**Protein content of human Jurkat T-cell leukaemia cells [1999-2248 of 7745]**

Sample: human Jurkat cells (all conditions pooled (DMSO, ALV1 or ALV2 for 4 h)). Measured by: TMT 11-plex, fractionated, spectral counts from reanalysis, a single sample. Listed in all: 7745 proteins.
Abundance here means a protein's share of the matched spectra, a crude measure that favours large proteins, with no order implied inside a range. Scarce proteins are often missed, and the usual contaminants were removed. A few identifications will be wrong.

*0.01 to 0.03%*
Gene	Description
AAMP	Angio-associated migratory cell protein
ACAA1	3-ketoacyl-CoA thiolase, peroxisomal
ACSF3	Malonate--CoA ligase ACSF3, mitochondrial
ACSL3	Fatty acid CoA ligase Acsl3
AKAP1	A-kinase anchor protein 1, mitochondrial
AKAP8	A-kinase anchor protein 8
ANAPC2	Anaphase-promoting complex subunit 2
ANAPC5	Anaphase-promoting complex subunit 5
APC	Adenomatous polyposis coli protein
ARFGEF2	Brefeldin A-inhibited guanine nucleotide-exchange protein 2
ARHGAP15	Rho GTPase-activating protein 15
ARIH2	E3 ubiquitin-protein ligase ARIH2
ATF7IP	Activating transcription factor 7-interacting protein 1
BABAM1	BRISC and BRCA1-A complex member 1
BARGIN	Bargin
BCCIP	BRCA2 and CDKN1A-interacting protein
BEND3	BEN domain-containing protein 3
BRIX1	Ribosome biogenesis protein BRX1 homolog
CACTIN	Splicing factor Cactin
CALCOCO2	Calcium-binding and coiled-coil domain-containing protein 2
CARHSP1	Calcium-regulated heat-stable protein 1
CASP8	Caspase-8
CBX5	Chromobox protein homolog 5
CCDC22	Coiled-coil domain-containing protein 22
CCDC47	PAT complex subunit CCDC47
CCDC93	Coiled-coil domain-containing protein 93
CDAN1	Codanin-1
CDC42	Cell division control protein 42 homolog
CDKN2AIP	CDKN2A-interacting protein
CHCHD3	MICOS complex subunit MIC19
CHEK1	Serine/threonine-protein kinase Chk1
CHMP4A	Charged multivesicular body protein 4a
CLPB	Mitochondrial disaggregase
COG5	Conserved oligomeric Golgi complex subunit 5
COLGALT1	Procollagen galactosyltransferase 1
COX4I1	Cytochrome c oxidase subunit 4 isoform 1, mitochondrial
CPOX	Oxygen-dependent coproporphyrinogen-III oxidase, mitochondrial
CPSF7	Cleavage and polyadenylation specificity factor subunit 7
CTBP1	C-terminal-binding protein 1
CWF19L2	CWF19-like protein 2
CYCS	Cytochrome c
DAXX	Death domain-associated protein 6
DAZAP1	DAZ-associated protein 1
DDI2	Protein DDI1 homolog 2
DDX56	Probable ATP-dependent RNA helicase DDX56
DDX59	Probable ATP-dependent RNA helicase DDX59
DECR1	2,4-dienoyl-CoA reductase [(3E)-enoyl-CoA-producing], mitochondrial
DGCR8	Microprocessor complex subunit DGCR8
DGKZ	Diacylglycerol kinase zeta
DHFR	Dihydrofolate reductase
DHX57	Putative ATP-dependent RNA helicase DHX57
DIMT1	Dimethyladenosine transferase
DNA2	DNA replication ATP-dependent helicase/nuclease DNA2
DNAAF5	Dynein axonemal assembly factor 5
DNAJA3	DnaJ homolog subfamily A member 3, mitochondrial
DPF2	Zinc finger protein ubi-d4
DTYMK	Thymidylate kinase
ECT2	Protein ECT2
EFHD2	EF-hand domain-containing protein D2
EHD4	EH domain-containing protein 4
EHMT2	Histone-lysine N-methyltransferase EHMT2
EIF6	Eukaryotic translation initiation factor 6
ERCC4	DNA repair endonuclease XPF
ERI1	3'-5' exoribonuclease 1
ETFA	Electron transfer flavoprotein subunit alpha, mitochondrial
EXOSC4	Exosome complex component RRP41
FAM136A	Protein FAM136A
FECH	Ferrochelatase, mitochondrial
FHIP2A	FHF complex subunit HOOK interacting protein 2A
FOXK1	Forkhead box protein K1
GALNT7	N-acetylgalactosaminyltransferase 7
GCC1	GRIP and coiled-coil domain-containing protein 1
GMDS	GDP-mannose 4,6 dehydratase
GNA13	Guanine nucleotide-binding protein subunit alpha-13
GON4L	GON-4-like protein
GSK3B	Glycogen synthase kinase-3 beta
GTF2B	Transcription initiation factor IIB
GTF2F2	General transcription factor IIF subunit 2
GTF3C2	General transcription factor 3C polypeptide 2
GYS1	Glycogen [starch] synthase, muscle
HAUS3	HAUS augmin-like complex subunit 3
HEATR3	HEAT repeat-containing protein 3
HMGB3	High mobility group protein B3
HMOX2	Heme oxygenase 2
HNRNPH2	Heterogeneous nuclear ribonucleoprotein H2
HP1BP3	Heterochromatin protein 1-binding protein 3
IKBKB	Inhibitor of nuclear factor kappa-B kinase subunit beta
IKBKG	NF-kappa-B essential modulator
ILKAP	Integrin-linked kinase-associated serine/threonine phosphatase 2C
IMPDH1	Inosine-5'-monophosphate dehydrogenase 1
INF2	Inverted formin-2
INTS7	Integrator complex subunit 7
INTS9	Integrator complex subunit 9
IPO11	Importin-11
IPO8	Importin-8
IRAK4	Interleukin-1 receptor-associated kinase 4
IRF2BP1	Interferon regulatory factor 2-binding protein 1
ITPR1	Inositol 1,4,5-trisphosphate-gated calcium channel ITPR1
KIFBP	KIF-binding protein
KLC2	Kinesin light chain 2
KNOP1	Lysine-rich nucleolar protein 1
KRI1	Protein KRI1 homolog
LANCL1	Glutathione S-transferase LANCL1
LAS1L	Ribosomal biogenesis protein LAS1L
LCMT1	Leucine carboxyl methyltransferase 1
LCP2	Lymphocyte cytosolic protein 2
LENG8	Leukocyte receptor cluster member 8
LRPAP1	Alpha-2-macroglobulin receptor-associated protein
LRWD1	Leucine-rich repeat and WD repeat-containing protein 1
LTV1	Protein LTV1 homolog
MAP1S	Microtubule-associated protein 1S
MAP4K5	Mitogen-activated protein kinase kinase kinase kinase 5
MED17	Mediator of RNA polymerase II transcription subunit 17
METTL13	eEF1A lysine and N-terminal methyltransferase
MICAL3	[F-actin]-monooxygenase MICAL3
MSI2	RNA-binding protein Musashi homolog 2
MYG1	MYG1 exonuclease
NCLN	BOS complex subunit NCLN
NCOA3	Nuclear receptor coactivator 3
NELFA	Negative elongation factor A
NIT1	Deaminated glutathione amidase
NKTR	NK-tumor recognition protein
NLE1	Notchless protein homolog 1
NMI	N-myc-interactor
NOC3L	Nucleolar complex protein 3 homolog
NUDCD3	NudC domain-containing protein 3
NUP88	Nuclear pore complex protein Nup88
OBI1	ORC ubiquitin ligase 1
OSBPL11	Oxysterol-binding protein-related protein 11
PAFAH1B3	Platelet-activating factor acetylhydrolase IB subunit alpha1
PAK1IP1	p21-activated protein kinase-interacting protein 1
PARP12	Protein mono-ADP-ribosyltransferase PARP12
PARP9	Protein mono-ADP-ribosyltransferase PARP9
PAXBP1	PAX3- and PAX7-binding protein 1
PAXIP1	PAX-interacting protein 1
PDAP1	28 kDa heat- and acid-stable phosphoprotein
PDIA5	Protein disulfide-isomerase A5
PDLIM5	PDZ and LIM domain protein 5
PDPK1	3-phosphoinositide-dependent protein kinase 1
PEX19	Peroxisomal biogenesis factor 19
PFDN5	Prefoldin subunit 5
PGM2L1	Glucose 1,6-bisphosphate synthase
PHKA1	Phosphorylase b kinase regulatory subunit alpha, skeletal muscle isoform
PHRF1	PHD and RING finger domain-containing protein 1
PITHD1	PITH domain-containing protein 1
PJA2	E3 ubiquitin-protein ligase Praja-2
PKN2	Serine/threonine-protein kinase N2
PLEKHA7	Pleckstrin homology domain-containing family A member 7
PLXNA1	Plexin-A1
PNPLA6	Patatin-like phospholipase domain-containing protein 6
POLG	DNA polymerase subunit gamma-1
PPFIA3	Liprin-alpha-3
PPP1R10	Serine/threonine-protein phosphatase 1 regulatory subunit 10
PPP4R2	Serine/threonine-protein phosphatase 4 regulatory subunit 2
PPP6C	Serine/threonine-protein phosphatase 6 catalytic subunit
PQBP1	Polyglutamine-binding protein 1
PRDX3	Thioredoxin-dependent peroxide reductase, mitochondrial
PRKAG1	5'-AMP-activated protein kinase subunit gamma-1
PRKCB	Protein kinase C beta type
PRKCH	Protein kinase C eta type
PRPF3	U4/U6 small nuclear ribonucleoprotein Prp3
PRPF39	Pre-mRNA-processing factor 39
PSMB9	Proteasome subunit beta type-9
PSMD7	26S proteasome non-ATPase regulatory subunit 7
PTCD3	Small ribosomal subunit protein mS39
PTPN1	Tyrosine-protein phosphatase non-receptor type 1
PUM2	Pumilio homolog 2
QTRT2	Queuine tRNA-ribosyltransferase accessory subunit 2
RAB6A	Ras-related protein Rab-6A
RABEPK	Rab9 effector protein with kelch motifs
RACGAP1	Rac GTPase-activating protein 1
RALGAPB	Ral GTPase-activating protein subunit beta
RAP1B	Ras-related protein Rap-1b
RASA1	Ras GTPase-activating protein 1
RBM15B	Putative RNA-binding protein 15B
RBM28	RNA-binding protein 28
RFX5	DNA-binding protein RFX5
RIOK1	Serine/threonine-protein kinase RIO1
RIOX2	Ribosomal oxygenase 2
RIPK1	Receptor-interacting serine/threonine-protein kinase 1
RLF	Zinc finger protein Rlf
RPA3	Replication protein A 14 kDa subunit
RPL26	Large ribosomal subunit protein uL24
RPL27A	Large ribosomal subunit protein uL15
RPRD1A	Regulation of nuclear pre-mRNA domain-containing protein 1A
RPS20	Small ribosomal subunit protein uS10
RRP15	RRP15-like protein
SAFB2	Scaffold attachment factor B2
SAP18	Histone deacetylase complex subunit SAP18
SBDS	Ribosome maturation protein SBDS
SCYL1	N-terminal kinase-like protein
SDHB	Succinate dehydrogenase [ubiquinone] iron-sulfur subunit, mitochondrial
SETDB1	Histone-lysine N-methyltransferase SETDB1
SFSWAP	Splicing factor, suppressor of white-apricot homolog
SGTA	Small glutamine-rich tetratricopeptide repeat-containing protein alpha
SIPA1	Signal-induced proliferation-associated protein 1
SLC12A2	Solute carrier family 12 member 2
SMG8	Nonsense-mediated mRNA decay factor SMG8
SNRPG	Small nuclear ribonucleoprotein G
SNX17	Sorting nexin-17
SNX27	Sorting nexin-27
SRPK2	SRSF protein kinase 2
SRSF11	Serine/arginine-rich splicing factor 11
STAMBP	STAM-binding protein
STK26	Serine/threonine-protein kinase 26
STK38L	Serine/threonine-protein kinase 38-like
STRN3	Striatin-3
STXBP1	Syntaxin-binding protein 1
STXBP3	Syntaxin-binding protein 3
SUPV3L1	ATP-dependent RNA helicase SUPV3L1, mitochondrial
SYNJ2	Synaptojanin-2
TAF5	Transcription initiation factor TFIID subunit 5
TAF6	Transcription initiation factor TFIID subunit 6
TANGO6	Transport and Golgi organization protein 6 homolog
TARDBP	TAR DNA-binding protein 43
TCF3	Transcription factor E2-alpha
TFG	Protein TFG
TGS1	Trimethylguanosine synthase
THOC7	THO complex subunit 7
TIMM13	Mitochondrial import inner membrane translocase subunit Tim13
TM9SF3	Transmembrane 9 superfamily member 3
TMEM214	Transmembrane protein 214
TNPO2	Transportin-2
TRAPPC11	Trafficking protein particle complex subunit 11
TRAPPC12	Trafficking protein particle complex subunit 12
TRIM56	E3 ubiquitin-protein ligase TRIM56
TRNT1	CCA tRNA nucleotidyltransferase 1, mitochondrial
TTC27	Tetratricopeptide repeat protein 27
TUT7	Terminal uridylyltransferase 7
TWF1	Twinfilin-1
UBA3	NEDD8-activating enzyme E1 catalytic subunit
UBE2K	Ubiquitin-conjugating enzyme E2 K
UBE2N	Ubiquitin-conjugating enzyme E2 N
UBR3	E3 ubiquitin-protein ligase UBR3
UBXN7	UBX domain-containing protein 7
USP8	Ubiquitin carboxyl-terminal hydrolase 8
UTP18	U3 small nucleolar RNA-associated protein 18 homolog
UTP25	U3 small nucleolar RNA-associated protein 25 homolog
VPS26B	Vacuolar protein sorting-associated protein 26B
WAS	Actin nucleation-promoting factor WAS
WASHC4	WASH complex subunit 4
WBP2	WW domain-binding protein 2
WDR7	WD repeat-containing protein 7
WDR82	WD repeat-containing protein 82
WTAP	Pre-mRNA-splicing regulator WTAP
YKT6	Synaptobrevin homolog YKT6
YME1L1	ATP-dependent zinc metalloprotease YME1L1
ZNF217	Zinc finger protein 217
ZNF598	E3 ubiquitin-protein ligase ZNF598
ZNF622	Cytoplasmic 60S subunit biogenesis factor ZNF622